# Ceramide and sphingoid base panel in spinal cord myelin of 21-day-old control mice

Myelin was purified by subcellular fractionation from the lumbosacral spinal cord of postnatal day 21 mice. These animals are the controls for a study of kallikrein 6 (Klk6), a serine protease linked to neurodegeneration, and of its receptors PAR1 and PAR2. A targeted LC-MS/MS assay measured ceramides, dihydroceramides, sphingosine, sphinganine and sphingosine-1-phosphate, with each value given as a percentage share of the measured panel.

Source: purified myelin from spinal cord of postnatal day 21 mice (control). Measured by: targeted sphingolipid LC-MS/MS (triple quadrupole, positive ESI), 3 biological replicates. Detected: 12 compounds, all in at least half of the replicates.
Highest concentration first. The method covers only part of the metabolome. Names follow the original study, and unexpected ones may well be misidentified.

| Rank | Molecule |
| --- | --- |
| 1 | Cer 18:1;O2/24:1 |
| 2 | Cer 18:1;O2/22:0 |
| 3 | Cer 18:1;O2/18:0 |
| 4 | Cer 18:1;O2/24:0 |
| 5 | Cer 18:1;O2/20:0 |
| 6 | Cer 18:0;O2/18:0 |
| 7 | Sphingosine |
| 8 | Sphinganine |
| 9 | S1P |
| 10 | Cer 18:1;O2/16:0 |
| 11 | Cer 18:0;O2/16:0 |
| 12 | Cer 18:1;O2/14:0 |

Very-long-chain ceramides lead the panel, above all the nervonoyl (24:1) and 22:0 species, which fits the very-long-chain sphingolipids typical of myelin. The assay covers free ceramides and sphingoid bases only, not the galactosylceramides and sulfatides that make up most of myelin's sphingolipid.